Title: Spen family transcriptional repressor (SPEN), Gallus gallus [A0A1D5P140]

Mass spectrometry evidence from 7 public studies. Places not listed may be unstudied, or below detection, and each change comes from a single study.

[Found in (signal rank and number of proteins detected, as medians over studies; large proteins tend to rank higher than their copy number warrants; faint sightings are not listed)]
bursa of Fabricius (Gallus gallus with Reticuloendotheliosis virus)  #320 of 5600 (1 study)
midbrain  #730 of 5800 (1 study)
DT40 cells  #1800 of 5100 (2 studies, 870 to 2700)
chondrogenic micromass culture  #2800 of 5900 (1 study)

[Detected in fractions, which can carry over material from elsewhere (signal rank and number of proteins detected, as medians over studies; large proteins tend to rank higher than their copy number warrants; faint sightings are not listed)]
DT40 cells, chromatin  #580 of 4200 (1 study)

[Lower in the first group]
day 15 vs day 1 of chondrogenic culture — chondrogenic micromass cultures from chicken embryonic limb bud chondroprogenitor cells — 2.1x (n=3)

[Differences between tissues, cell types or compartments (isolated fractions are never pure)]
migrasomes (collagen) vs cell body — Gallus gallus embryo cells — 2.5x lower (n=3)
migrasomes (trypsin) vs cell body — Gallus gallus embryo cells — 2.3x lower (n=2)

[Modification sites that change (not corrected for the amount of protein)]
S1401 phosphorylation (A0A1D5P140): 4 h incubation at 37.8 °C vs diapause — chicken embryos (blastoderm) — 1.5x higher (n=3)
S2015 phosphorylation (A0A1D5P140): cold storage at 16 °C for 1 day vs fresh — chicken embryos (blastoderm) — 1.4x lower (n=3)
S2015 phosphorylation (A0A1D5P140): 4 h incubation at 37.8 °C vs diapause — chicken embryos (blastoderm) — 1.7x higher (n=3)
S3175 phosphorylation (A0A1D5P140): cold storage at 16 °C for 1 day vs fresh — chicken embryos (blastoderm) — 1.3x higher (n=3)
S3175 phosphorylation (A0A1D5P140): diapause (cold storage at 16 °C for about a week) vs fresh — chicken embryos (blastoderm) — 1.7x higher (n=3)
S3175 phosphorylation (A0A1D5P140): 4 h incubation at 37.8 °C vs diapause — chicken embryos (blastoderm) — 2.1x lower (n=3)